# Trypanosoma brucei Tb927.11.13360 (AAA ATPase, putative)

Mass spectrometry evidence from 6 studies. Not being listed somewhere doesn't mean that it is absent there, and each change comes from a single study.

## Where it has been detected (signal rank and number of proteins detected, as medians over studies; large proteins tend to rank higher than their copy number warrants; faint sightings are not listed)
bloodstream form	#1300 of 3900 (1 study)
cultured cells	#1300 of 3700 (4 studies, 870 to 1600)

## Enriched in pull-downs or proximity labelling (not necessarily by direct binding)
anti-GFP pull-downs from procyclic-form Trypanosoma brucei brucei cells; eYFP-MVP1 pull-down vs untagged parental control, Triton X-100 low salt: 2.8x (n=3)